PP_0885 Dipeptide ABC transporter, periplasmic peptide-binding protein, Pseudomonas putida [Q88PG5]

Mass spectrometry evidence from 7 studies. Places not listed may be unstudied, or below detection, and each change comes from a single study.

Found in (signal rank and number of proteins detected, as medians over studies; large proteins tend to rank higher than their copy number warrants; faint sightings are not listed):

  cultured cells	no. 490 of 1800 (7 studies, 290 to 910)

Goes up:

  engineered Pseudomonas putida KT2440 strain 2162 cells | fleQ deletion vs parent strain | 1.7x (n=4)
  engineered Pseudomonas putida KT2440 strain 2162 cells | gacA deletion vs parent strain | 1.8x (n=4)
  Pseudomonas putida KT2440 wild-type strain cultures | acetate vs glucose as carbon source | 1.6x (n=3)
  cells of engineered Pseudomonas putida KT2440 strains | evolved strain LSM1 vs parental strain JE3692, both in glucose minimal medium | 1.6x (n=4)
  cells of engineered Pseudomonas putida KT2440 strains | evolved strain LSM1 vs parental strain JE3692, both in high sugar mixture medium | 2.3x (n=4)

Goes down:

  Pseudomonas putida KT2440 wild-type strain cultures | glucose with acetate vs glucose alone | 3.1x (n=3)
  genome-reduced Pseudomonas putida KT2440 SEM1.4 cells grown on acetate minimal medium | acetate-evolved clone vs parental strain, both grown in 100 mM acetate | 2.7x (n=4)